# CYP51A1 – Lanosterol 14-alpha demethylase in Bos taurus [Q4PJW3]

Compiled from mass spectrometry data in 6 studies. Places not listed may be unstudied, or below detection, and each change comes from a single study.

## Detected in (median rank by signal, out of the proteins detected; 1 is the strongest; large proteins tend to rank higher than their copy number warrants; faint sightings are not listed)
* rumen epithelium; #760 of 3000 (1 study)
* MDBK cells; #1400 of 3100 (1 study)
* MDBK cells (Bos taurus with Caprine alphaherpesvirus 1); #1400 of 3100 (1 study)
* cumulus cells; #1400 of 2100 (1 study)
* testis; #2300 of 4400 (1 study)
* granulosa cells; #2400 of 4100 (1 study)
* myoblasts; #2800 of 4800 (1 study)

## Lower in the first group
* primary bovine myoblast lines derived from skeletal muscle and expanded in culture | conventional differentiation medium vs undifferentiated myoblasts in myoblast medium | 2.1x (n=2)